## SCO4339 – Reductase in Streptomyces coelicolor

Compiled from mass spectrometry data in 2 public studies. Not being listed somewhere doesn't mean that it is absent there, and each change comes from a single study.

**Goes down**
41 h vs 29 h after inoculation (after vs before phosphate depletion) [mycelium of Streptomyces coelicolor M145 from batch fermentations]: 2.8-fold (n=3)
strain 2H1A vs wild type [Streptomyces coelicolor colonies grown on SFM agar]: 2.8-fold (n=3)
strain 2H1I vs wild type [Streptomyces coelicolor colonies grown on SFM agar]: 2.3-fold (n=3)
strain 8H1B vs wild type [Streptomyces coelicolor colonies grown on SFM agar]: 2.6-fold (n=3)
strain 9H1A vs wild type [Streptomyces coelicolor colonies grown on SFM agar]: 2.4-fold (n=3)
strain 9H1B vs wild type [Streptomyces coelicolor colonies grown on SFM agar]: 2.7-fold (n=3)